**Sirt7, NAD-dependent protein deacetylase sirtuin-7, Rattus norvegicus [B2RZ55]**

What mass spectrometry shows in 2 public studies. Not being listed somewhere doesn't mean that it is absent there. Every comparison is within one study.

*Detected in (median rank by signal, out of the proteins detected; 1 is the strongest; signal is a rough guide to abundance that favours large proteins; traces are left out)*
* cultured neuronal cells  no. 880 of 6300 (1 study)
* INS-1E cells  no. 5800 of 10000 (1 study)

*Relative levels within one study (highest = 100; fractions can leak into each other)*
* fractions of INS-1E cells: nucleus 100, membranes 72, whole 36

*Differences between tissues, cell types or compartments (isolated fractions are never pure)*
* membrane fraction vs total lysate — Rattus norvegicus INS-1E cells — 1.6-fold higher (n=3)
* nucleus vs total lysate — Rattus norvegicus INS-1E cells — 2.6-fold higher (n=3)